## CHEK2 K373E interaction partners in etoposide-treated human MCF7 cells

A FLAG-tagged CHEK2 carrying the K373E substitution was expressed in MCF7 human breast cancer cells, and the cells were treated with etoposide. Partners were purified on anti-FLAG beads and compared with purifications from cells lacking a tagged bait. CHEK2 is a checkpoint kinase activated after DNA double-strand breaks, and K373E is a cancer-associated missense variant in its kinase domain.

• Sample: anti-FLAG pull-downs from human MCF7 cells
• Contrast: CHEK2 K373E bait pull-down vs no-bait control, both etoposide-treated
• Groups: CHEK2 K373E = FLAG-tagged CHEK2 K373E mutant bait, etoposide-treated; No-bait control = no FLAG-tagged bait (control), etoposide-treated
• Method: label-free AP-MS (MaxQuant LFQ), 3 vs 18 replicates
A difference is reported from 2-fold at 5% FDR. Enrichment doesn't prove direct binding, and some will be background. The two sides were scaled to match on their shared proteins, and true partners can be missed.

Of 739 proteins tested, 1 was enriched.

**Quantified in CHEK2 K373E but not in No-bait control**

| symbol | accession | replicates detected |
| --- | --- | --- |
| CHEK2 | O96017 | 3/3 |

The bait itself stands out, and the mutant is recovered at a lower level than wild-type CHEK2 purified in the same way.